== Canis lupus PPIL1 (Peptidyl-prolyl cis-trans isomerase) ==

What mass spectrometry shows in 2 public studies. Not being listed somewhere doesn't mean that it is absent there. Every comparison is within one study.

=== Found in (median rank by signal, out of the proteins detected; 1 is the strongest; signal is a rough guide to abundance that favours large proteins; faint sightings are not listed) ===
• endothelial colony-forming cells: no. 2800 of 7200 (1 study)

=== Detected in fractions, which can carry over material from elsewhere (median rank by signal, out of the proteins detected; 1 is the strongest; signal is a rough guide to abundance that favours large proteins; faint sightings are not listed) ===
• ileum, mucus: no. 870 of 3100 (1 study)
• duodenum, mucus: no. 920 of 3300 (1 study)
• jejunum, mucus: no. 990 of 3500 (1 study)
• distal colon, mucus: no. 1000 of 3600 (1 study)